== paaK, Phenylacetate-coenzyme A ligase in Escherichia coli ==

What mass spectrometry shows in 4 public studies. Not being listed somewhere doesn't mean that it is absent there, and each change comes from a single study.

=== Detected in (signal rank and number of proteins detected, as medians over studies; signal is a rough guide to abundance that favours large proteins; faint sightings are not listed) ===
• cultured cells (Escherichia coli with Escherichia virus T7) | rank 1700 of 2700 (1 study)

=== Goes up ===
• ssrA deletion vs wild type, both with pMW118 vector [Escherichia coli BW25113 cultures carrying the pMW118 vector]: quantified only in ΔssrA (n=3)

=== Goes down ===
• periplasmic hGH production (DsbA signal peptide) vs empty vector [Escherichia coli W3110 Δrha cells carrying a rhamnose-inducible expression vector, grown in LB]: 1.5× (n=3)
• periplasmic hGH production (Hbp signal peptide) vs empty vector [Escherichia coli W3110 Δrha cells carrying a rhamnose-inducible expression vector, grown in LB]: quantified only in empty vector (n=3)
• tsp deletion vs wild type [Escherichia coli K-12 MG1655 cells in late stationary phase LB culture]: 1.9× (n=3)